## Dolichyl-diphosphooligosaccharide--protein glycosyltransferase 48 kDa subunit (DDOST) in Gallus gallus [P48440]

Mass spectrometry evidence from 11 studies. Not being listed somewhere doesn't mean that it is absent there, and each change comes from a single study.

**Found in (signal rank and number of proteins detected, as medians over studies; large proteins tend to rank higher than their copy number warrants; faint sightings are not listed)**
- chondrogenic micromass culture	no. 330 of 5900 (1 study)
- embryonic fibroblasts	no. 310 of 2300 (1 study)
- midbrain	no. 540 of 5800 (1 study)
- brain	no. 600 of 6300 (1 study)
- DT40 cells	no. 590 of 5100 (2 studies, 430 to 740)
- liver	no. 520 of 3300 (2 studies, 380 to 660)
- bursa of Fabricius (Gallus gallus with Reticuloendotheliosis virus)	no. 1200 of 5600 (1 study)
- skeletal muscle	no. 670 of 1000 (1 study)

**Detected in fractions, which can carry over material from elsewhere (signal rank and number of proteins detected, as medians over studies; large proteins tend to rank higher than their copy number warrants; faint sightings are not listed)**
- pectoralis major muscle, sarcoplasmic reticulum	no. 290 of 1700 (1 study)

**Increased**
- chondrogenic micromass cultures from chicken embryonic limb bud chondroprogenitor cells; day 15 vs day 1 of chondrogenic culture: 2.1× (n=3)
- chondrogenic micromass cultures from chicken embryonic limb bud chondroprogenitor cells; day 6 vs day 1 of chondrogenic culture: 2× (n=3)

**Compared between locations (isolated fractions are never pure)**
- Gallus gallus embryo cells; migrasomes (collagen) vs cell body: 4.4× higher (n=3)
- Gallus gallus embryo cells; migrasomes (trypsin) vs cell body: 3.3× higher (n=2)